== Gallus gallus Uncharacterized protein (A0A1D5PSD3) ==

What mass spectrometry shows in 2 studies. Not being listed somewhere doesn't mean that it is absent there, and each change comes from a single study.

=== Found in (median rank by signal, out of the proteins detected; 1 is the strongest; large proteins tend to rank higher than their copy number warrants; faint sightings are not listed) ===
• DT40 cells — rank 2500 of 6100 (1 study)
• bursa of Fabricius (Gallus gallus with Reticuloendotheliosis virus) — rank 3300 of 5600 (1 study)

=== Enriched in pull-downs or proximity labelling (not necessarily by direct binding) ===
• anti-GFP pull-down of PCM1-GFP vs IgG control pull-down, in STIL knockout cells — pull-downs of centriolar satellites from sucrose gradient fractions of chicken STIL knockout DT40 cells expressing PCM1-GFP — quantified only in anti-GFP PCM1 (n=4)
• anti-GFP pull-down of PCM1-GFP vs IgG control pull-down, in CEP152 knockout cells — pull-downs of centriolar satellites from sucrose gradient fractions of chicken CEP152 knockout DT40 cells expressing PCM1-GFP — quantified only in anti-GFP PCM1 (n=3)